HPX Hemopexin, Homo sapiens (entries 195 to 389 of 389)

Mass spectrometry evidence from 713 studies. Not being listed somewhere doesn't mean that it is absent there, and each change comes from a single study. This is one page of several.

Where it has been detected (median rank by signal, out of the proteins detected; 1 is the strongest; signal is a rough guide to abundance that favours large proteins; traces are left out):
- primary hepatocytes — no. 1000 of 5400 (2 studies, 920 to 1100)
- metastatic tumor — no. 630 of 2100 (1 study)
- brainstem — no. 910 of 4000 (1 study)
- mature scar — no. 540 of 1400 (1 study)
- lung alveoli — no. 590 of 1700 (1 study)
- blood neutrophils — no. 810 of 3100 (3 studies, 500 to 3200)
- honeycomb cyst airway — no. 870 of 3500 (1 study)
- lung airway cells — no. 560 of 1500 (1 study)
- CA1 region of hippocampus — no. 1100 of 5300 (1 study)
- ascending colon — no. 720 of 2300 (1 study)
- exocrine pancreas — no. 1300 of 6700 (1 study)
- middle temporal gyrus — no. 890 of 3200 (1 study)
- outer foreskin — no. 390 of 600 (1 study)
- dorsolateral prefrontal cortex — no. 860 of 2800 (1 study)
- colon goblet cells — no. 1300 of 6800 (1 study)
- sensorimotor cortex — no. 920 of 3200 (1 study)
- hepatocyte spheroids — no. 960 of 3400 (2 studies, 91 to 1800)
- intervertebral disc — no. 610 of 1400 (1 study)
- inner foreskin — no. 400 of 580 (1 study)
- parietal cortex — no. 1000 of 3700 (1 study)
- neural retina — no. 480 of 810 (1 study)
- epidermis — no. 850 of 2400 (2 studies, 820 to 880)
- proximal colon — no. 680 of 1600 (1 study)
- frontal cortex — no. 1100 of 3900 (4 studies, 710 to 1600)
- mobilized peripheral blood CD34+ cells — no. 1600 of 8300 (1 study)
- olfactory bulb — no. 1000 of 3000 (2 studies, 830 to 1200)
- distal colon — no. 740 of 1600 (1 study)
- cerebral cortex — no. 1400 of 5600 (3 studies, 1300 to 1400)
- hippocampus — no. 1200 of 4200 (3 studies, 880 to 2000)
- iris — no. 1000 of 2800 (1 study)
- blood platelets — no. 1100 of 3200 (3 studies, 730 to 1600)
- cerebellar cortex — no. 740 of 1500 (1 study)
- Huh7 xenograft tumor (Homo sapiens with Mus musculus) — no. 1300 of 4400 (1 study)
- occipital cortex — no. 1300 of 3800 (1 study)
- naive T cells — no. 1500 of 5400 (1 study)
- white matter — no. 1200 of 3100 (4 studies, 630 to 1500)
- motor cortex — no. 1200 of 3000 (1 study)
- cerebellum — no. 1300 of 3700 (5 studies, 1200 to 1700)
- hepatocytes — no. 1400 of 4100 (7 studies, 830 to 2100)
- prefrontal cortex — no. 1600 of 5100 (2 studies, 440 to 2700)
- dentate gyrus — no. 1500 of 4900 (1 study)
- gastric tumor tissue — no. 860 of 1500 (1 study)
- entorhinal cortex — no. 1500 of 4800 (1 study)
- substantia nigra — no. 1500 of 4800 (3 studies, 980 to 1800)
- terminal ileum — no. 890 of 1500 (1 study)
- sperm — no. 1500 of 4000 (3 studies, 820 to 3000)
- liver spheroids — no. 1400 of 3600 (2 studies, 920 to 1900)
- premotor cortex — no. 1400 of 3700 (1 study)
- intermediate monocytes — no. 1700 of 4100 (1 study)
- perirhinal cortex — no. 1900 of 4900 (1 study)
- neutrophils — no. 2000 of 5000 (1 study)
- testis — no. 1900 of 3900 (2 studies, 520 to 3300)
- placental villi — no. 1800 of 3200 (1 study)
- placental villi (Homo sapiens with Zika virus) — no. 1800 of 3200 (1 study)
- small airway — no. 1800 of 2600 (1 study)
- bone marrow plasma cells — no. 2700 of 5900 (1 study)
- hepatic stellate cells — no. 2900 of 6400 (1 study)
- memory T cells — no. 2900 of 5500 (1 study)
- mesenchymal stem cells — no. 3500 of 7500 (1 study)
- municipal wastewater influent (microbial community with Homo sapiens) — no. 3900 of 9000 (1 study)
- peripheral blood leukemia cells — no. 3200 of 5700 (2 studies, 3000 to 3400)
- peripheral blood mononuclear cells — no. 3200 of 5700 (2 studies, 2900 to 3600)
- skin tumor — no. 4100 of 6500 (1 study)
- AML cells — no. 4200 of 6000 (1 study)
- CD4+ T cells — no. 5300 of 7700 (1 study)

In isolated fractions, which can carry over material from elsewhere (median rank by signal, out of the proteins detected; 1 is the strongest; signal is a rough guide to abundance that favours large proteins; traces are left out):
- synovial fluid, depleted of abundant proteins — no. 1 of 350 (1 study)
- blood plasma, perchloric acid-soluble fraction — no. 3 of 660 (1 study)
- ascites, depleted of abundant proteins — no. 3 of 420 (1 study)
- blood plasma, depleted of abundant proteins (Homo sapiens with Salmonella enterica) — no. 3 of 350 (1 study)
- cerebrospinal fluid, depleted of abundant proteins — no. 4 of 730 (4 studies, 3 to 6)
- blood plasma, depleted of abundant proteins — no. 4 of 450 (43 studies, middle half 2 to 6)
- amniotic fluid, depleted of abundant proteins (Homo sapiens with Human cytomegalovirus) — no. 6 of 960 (1 study)
- blood serum, depleted of abundant proteins — no. 5 of 410 (20 studies, middle half 3 to 6)
- aqueous humor, depleted of abundant proteins — no. 6 of 530 (1 study)
- bronchoalveolar lavage fluid, depleted of abundant proteins — no. 14 of 1200 (2 studies, 8 to 20)
- vitreous humor, depleted of abundant proteins — no. 7 of 210 (1 study)
- cord blood plasma, depleted of abundant proteins — no. 6 of 140 (1 study)
- blood, depleted of abundant proteins — no. 14 of 710 (1 study)
- urine, light chain extract — no. 12 of 160 (1 study)
- leukocyte- and platelet-rich fibrin, culture medium — no. 29 of 900 (1 study)
- cerebrospinal fluid, bead-enriched fraction — no. 29 of 880 (1 study)
- cerebrospinal fluid, extracellular vesicles — no. 36 of 1300 (1 study)
- skin, cellular extract — no. 39 of 1500 (1 study)
- platelet-rich fibrin bioink secretome, secretome — no. 12 of 130 (1 study)
- ascites, soluble fraction — no. 26 of 380 (1 study)
- blood serum, extracellular vesicles — no. 33 of 580 (2 studies, 29 to 37)
- hemodialysis filter membrane eluate, eluate — no. 45 of 1000 (1 study)
- pericardial fluid, depleted of abundant proteins — no. 28 of 380 (1 study)
- blood serum, pH 7 aqueous phase fraction — no. 19 of 170 (1 study)
- blood serum, pH 3 aqueous phase fraction — no. 17 of 130 (1 study)
- lung, soluble fraction — no. 72 of 2300 (1 study)
- blood serum, extracellular vesicles (Homo sapiens with Mycobacterium tuberculosis) — no. 30 of 390 (1 study)
- kidney machine perfusate, depleted of abundant proteins — no. 49 of 600 (1 study)
- ascites, extracellular vesicles — no. 80 of 1600 (2 studies, 36 to 120)
- blood plasma, extracellular vesicles (Homo sapiens with Leishmania infantum) — no. 35 of 300 (1 study)
- platelets, secretome — no. 88 of 1900 (1 study)
- blood serum, pH 11 aqueous phase fraction — no. 27 of 180 (1 study)
- blood plasma, extracellular vesicles — no. 56 of 740 (15 studies, middle half 22 to 120)
- placenta, culture medium — no. 49 of 490 (1 study)
- dermis, salt-extractable matrix — no. 56 of 640 (1 study)
- aorta, whole extract — no. 78 of 1200 (1 study)
- retina, lysis buffer extract — no. 180 of 4400 (1 study)
- primary hepatocytes, culture medium — no. 80 of 870 (1 study)
- wound fluid, peptide fraction (<30 kDa filtrate) — no. 87 of 840 (1 study)
- atherosclerotic plaque, culture medium — no. 77 of 470 (1 study)
- amniotic fluid, extracellular vesicles — no. 220 of 3400 (3 studies, 190 to 490)
- breast adipose tissue, extracellular vesicles — no. 190 of 2300 (1 study)
- bone marrow, extracellular vesicles — no. 130 of 950 (1 study)
- aortic valve, core matrisome extract — no. 120 of 740 (1 study)
- aorta, heparin cation exchange peak — no. 210 of 1900 (1 study)
- aorta, anion exchange early peak — no. 180 of 1200 (1 study)
- aorta, anion exchange late peak — no. 180 of 1200 (1 study)
- gastric mucus, mucus — no. 180 of 970 (1 study)
- retina, RIPA buffer extract — no. 470 of 4600 (1 study)
- urine, extracellular vesicles — no. 220 of 960 (8 studies, middle half 130 to 300)
- carotid atherosclerotic plaque, extracellular vesicles — no. 240 of 1100 (1 study)
- hippocampus, RIPA buffer extract — no. 480 of 4200 (1 study)
- liver, S9 fraction — no. 230 of 850 (1 study)
- angular gyrus, sarkosyl-insoluble fraction — no. 500 of 4000 (1 study)
- HepG2 cells, culture medium — no. 270 of 1100 (1 study)
- adipocytes, extracellular vesicles — no. 250 of 920 (1 study)
- liver, RIPA-soluble fraction — no. 410 of 2200 (1 study)
- kidney tubulointerstitium, extracellular matrix-enriched fraction — no. 380 of 1500 (1 study)
- liver, microsomes — no. 680 of 3800 (1 study)
- white matter, extracellular vesicles — no. 730 of 3500 (1 study)
- liver, low-speed pellet — no. 800 of 3600 (1 study)
- metastatic melanoma tissue, extracellular vesicles — no. 1000 of 6000 (1 study)
- hippocampus, lysis buffer extract — no. 890 of 4300 (1 study)
- plasma cells, cell surface — no. 870 of 3500 (1 study)

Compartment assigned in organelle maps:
- plasma membrane — U2OS cells

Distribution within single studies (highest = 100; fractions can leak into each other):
- hepatocytes 100, Kupffer cells 16, hepatic stellate cells 5
- white adipose tissue 100, stromal vascular fraction 22, adipocytes 17
- fractions of blood plasma: whole 100, extracellular vesicles 52, depleted of abundant proteins 41
- gastric tumor stroma 100, gastric tumor tissue immune cells 37, gastric tumor tissue 26
- dermal interstitial fluid 100, blood plasma 72, red blood cells 1
- fractions of aorta: whole extract 100, anion exchange early peak 27, anion exchange late peak 19
- fractions of aorta: whole extract 100, heparin cation exchange peak 26, anion exchange late peak 18

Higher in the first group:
- about 26 weeks vs about 20 weeks of gestation, in albumin-depleted amniotic fluid from pregnant women: 2.3x (n=7)
- Crohn's disease affected area vs control, in ascending colon biopsies from pediatric patients: 1.6x (n=32)
- subarachnoid hemorrhage vs control, in cerebrospinal fluid from human patients: 1.9x (n=4)
- non-peripartum cardiomyopathy vs healthy donors, in left ventricular myocardium of adult women: 1.4x (n=4)
- serum-free substitute vs fetal bovine serum at seeding, 1 week culture, in 3D spheroids of primary human hepatocytes: 9.6x (n=4)
- serum-free substitute vs fetal bovine serum at seeding, 2 weeks culture, in 3D spheroids of primary human hepatocytes: 12x (n=4)
- serum-free substitute vs fetal bovine serum at seeding, 3 weeks culture, in 3D spheroids of primary human hepatocytes: 15x (n=4)
- lesional psoriasis skin vs healthy control skin, in laser-microdissected inner epidermis (excluding stratum corneum) of human skin biopsies: 1.7x (n=8)
- acinar cell carcinoma vs normal, in formalin-fixed paraffin-embedded pancreas tissue from people: 1.9x (n=9)
- pancreatic ductal adenocarcinoma vs normal, in formalin-fixed paraffin-embedded pancreas tissue from people: 2.6x (n=9)
- 0.45 um filtration vs non-processed, in stimulated whole saliva pooled from healthy adult volunteers: 3.7x (n=3)
- Sertoli cell only syndrome vs obstructive azoospermia with normal spermatogenesis, in formalin-fixed paraffin-embedded testis biopsies from men with azoospermia: 1.8x (n=9)
- CKD stage 3 vs healthy controls, in urine of adult people: 8.1x (n=6)
- CKD stage 5 vs healthy controls, in urine of adult people: 16x (n=6)
- CKD stage 5 vs CKD stage 1, in urine of adult people: 6.2x (n=9)
- recipients 4 weeks after transplantation vs donors before transplantation, in urine of people in living kidney transplantation: 5.4x (n=23)
- recipients 1 year after transplantation vs donors before transplantation, in urine of people in living kidney transplantation: 3.6x (n=4)
- reconditioning with whole blood vs decellularized, in tissue-engineered human veins: 3.1x (n=15)
- osteoblastic vs osteolytic prostate cancer bone metastasis, in decalcified lumbar vertebral cancellous bone from human cadavers: 1.7x (n=14)
- severe obesity vs non-obese controls, in visceral abdominal adipose tissue of adults: 2.2x (n=16)

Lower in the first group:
- adrenocortical tumour vs normal adrenal tissue, in adrenal gland tissue from children: 1.7x (n=32)
- biliary atresia vs healthy controls, in blood plasma of infants: 1.8x (n=9)
- 7 days storage vs immediate processing, citrate tube, in large extracellular vesicles isolated from blood plasma of healthy adults: 8.9x (n=3)
- preterm vs term birth, on day 1 of life, in circulating extracellular vesicles from blood plasma of preterm neonates vs circulating extracellular vesicles from blood plasma of term neonates: 3.1x (n=5)
- triple-negative breast tumor vs matched adjacent non-tumor tissue, in surgically resected breast tissue from patients with triple-negative breast cancer: 5.4x (n=9)
- 1% blood spike-in vs no blood, in cerebrospinal fluid from human donors: 2.1x (n=4)
- primary colorectal cancer tumour vs normal colon tissue, in formalin-fixed paraffin-embedded tissue from colorectal cancer patients: 1.8x (n=16)
- primary colorectal carcinoma vs normal adjacent mucosa, in colon tissue of patients with metastatic colorectal cancer: 2.8x (n=4)
- colorectal cancer tumor vs adjacent normal tissue, in colon tissue from colorectal cancer patients: 2x (n=45)
- colorectal adenocarcinoma vs matched benign colonic mucosa, in colorectal adenocarcinoma tissue of colorectal cancer patients vs colonic mucosa of colorectal cancer patients: 1.8x (n=15)
- neoplastic parenchyma vs histologically healthy acinar parenchyma, in microdissected parenchymal regions of pancreas from pancreatic ductal adenocarcinoma patients: 1.7x (n=9)
- hepatocellular carcinoma tumor vs adjacent non-tumorous liver, in immune cell-depleted cell pellets (tumor, hepatocyte and stromal cells) from liver tissue of patients with hepatocellular carcinoma: 1.6x (n=29)
- severe alcohol-related hepatitis vs healthy liver, in RIPA-soluble protein fraction of human liver tissue: 5.3x (n=11)
- alcohol-related cirrhosis vs healthy liver, in RIPA-soluble protein fraction of human liver tissue: 3.3x (n=11)
- lung adenocarcinoma vs matched adjacent normal lung, in surgically resected lung tissue from lung adenocarcinoma patients: 2.6x (n=22)
- lung tumor vs normal tumor-adjacent tissue, in lung tissue of non-small cell lung cancer patients: 2.2x (n=25)
- 6 months after non-surgical periodontal treatment vs before treatment, in saliva of adults with stage III grade C periodontitis: 1.7x (n=10)
- psoriatic lesional skin vs healthy skin, in skin biopsies of human volunteers and psoriasis patients: 2x (n=5)
- 2 days after wounding vs 1 day after wounding, in full-thickness skin biopsies from leg wounds of healthy older adults: 1.3x (n=14)
- 7 days after wounding vs 1 day after wounding, in full-thickness skin biopsies from leg wounds of healthy older adults: 1.3x (n=14)
- abrocitinib 4 weeks vs before treatment, lesional skin, in skin tape strips from adults with moderate-to-severe atopic dermatitis, abrocitinib arm: 3.4x (n=11)

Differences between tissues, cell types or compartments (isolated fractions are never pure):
- anion exchange late peak vs protein extract, in guanidine-HCl extracts of thoracic aortic aneurysm tissue from patients: 5x lower (n=3)
- anion exchange early peak vs protein extract, in guanidine-HCl extracts of thoracic aortic aneurysm tissue from patients: 3.6x lower (n=3)
- heparin cation exchange peak vs protein extract, in guanidine-HCl extracts of thoracic aortic aneurysm tissue from patients: 4.2x lower (n=4)
- EV-rich SEC fraction vs bulk protein SEC fraction, in Homo sapiens ascites: 12x lower (n=12)
- density fraction 4 (endo-lysosomal-enriched EVs) vs fraction 1 (plasma membrane-enriched EVs), in extracellular vesicles isolated by density gradient from postmortem brain tissue of individuals with Alzheimer's disease: 1.9x lower (n=8)
- density fraction 8 vs fraction 1, in extracellular vesicles isolated by density gradient from postmortem brain tissue of individuals with Alzheimer's disease: 3.5x lower (n=5)
- immune-enriched vs tumor-enriched cellular neighborhood, in archival FFPE triple-negative breast cancer tissue, laser-microdissected cellular neighborhoods: 3.8x higher (n=4)
- isolated cerebral vessels vs bulk cortical tissue, in cortical brain tissue of healthy adult humans: 3.1x lower (n=4)
- extracellular vesicles vs input CSF, in Homo sapiens cerebrospinal fluid: 4.2x lower (n=2, technical repeats)
- fibroblastic foci vs IPF alveoli, in laser-capture microdissected formalin-fixed lung tissue from humans: 2.1x higher (n=12)
- tumor cell regions vs cancer-associated fibroblast regions, in Homo sapiens: 4x lower (n=3)
- hepatic stellate cells vs hepatocytes, in Homo sapiens: 16x lower (n=3)
- stroma vs tumor epithelium, in Homo sapiens: 6.5x higher (n=15)
- red blood cells vs dermal interstitial fluid, in Homo sapiens: 150x lower (n=5)
- tumor cell compartment vs stroma compartment, primary tumor, in Homo sapiens: 5.6x lower (n=12)
- subacromial bursa vs supraspinatus tendon, in Homo sapiens: 2.3x lower (n=7)
- whole adipose tissue vs stromal vascular fraction, in Homo sapiens: 4.9x higher (n=7)